Oryza sativa Os06g0254700 protein (Os06g0254700) [Q652U4]

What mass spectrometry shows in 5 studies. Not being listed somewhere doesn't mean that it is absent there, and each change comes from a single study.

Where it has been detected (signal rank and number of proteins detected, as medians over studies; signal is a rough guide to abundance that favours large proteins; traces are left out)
  seed  #1000 of 6000 (1 study)
  leaf  #2600 of 7500 (3 studies, 2300 to 3600)
  shoot  #2100 of 4300 (1 study)
  seedling  #2100 of 4200 (1 study)
  shoot (Oryza sativa with Rhizoctonia solani)  #2300 of 4300 (1 study)

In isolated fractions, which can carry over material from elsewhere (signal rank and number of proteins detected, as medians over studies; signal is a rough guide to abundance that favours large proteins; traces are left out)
  shoot, extracellular vesicles  #720 of 3900 (1 study)
  shoot, extracellular vesicles (Oryza sativa with Rhizoctonia solani)  #680 of 3300 (1 study)

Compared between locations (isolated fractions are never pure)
  seed vs leaf, in Oryza sativa: 5.5-fold higher (n=3)